== PRKC apoptosis WT1 regulator protein (Pawr), Rattus norvegicus ==

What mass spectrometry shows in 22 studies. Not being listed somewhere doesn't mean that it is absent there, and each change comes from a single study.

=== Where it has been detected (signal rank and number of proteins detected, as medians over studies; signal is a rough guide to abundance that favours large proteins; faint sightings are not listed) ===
bone marrow mesenchymal stromal cells; rank 590 of 7300 (1 study)
glomerulus; rank 920 of 6200 (1 study)
cardiac fibroblasts; rank 1300 of 2800 (1 study)
kidney tubules; rank 1900 of 5900 (1 study)
cardiomyocytes; rank 1800 of 4000 (3 studies, 800 to 3400)
kidney; rank 2200 of 5100 (5 studies, 1600 to 3500)
submandibular gland; rank 2100 of 4700 (1 study)
Sertoli cells; rank 2100 of 4400 (1 study)
spleen; rank 1600 of 2600 (1 study)
primitive heart tube; rank 2800 of 7100 (1 study)
liver; rank 2100 of 4100 (4 studies, 1400 to 2900)
lung; rank 2900 of 6400 (2 studies, 1800 to 4000)
heart primordium; rank 3500 of 7200 (1 study)
atrial cardiomyocytes; rank 2900 of 4400 (1 study)
neurointermediate lobe of pituitary; rank 3800 of 7000 (1 study)

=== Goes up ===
neonatal rat ventricular myocytes in culture | Tbx18 transduction vs GFP transduction | 1.5× (n=5)

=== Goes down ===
liver microsomal fraction of adult male Wistar rats | morphine (10 mg/kg daily, 10 days) vs saline control | 1.8× (n=3)

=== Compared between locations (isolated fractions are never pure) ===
femoral bone tissue of rats | defect callus with scaffold vs contralateral bone, diabetic rats, 21 days | 1.3× higher (n=4)
Rattus norvegicus | tubules vs glomeruli, after ex vivo perifusion | 3.6× lower (n=3)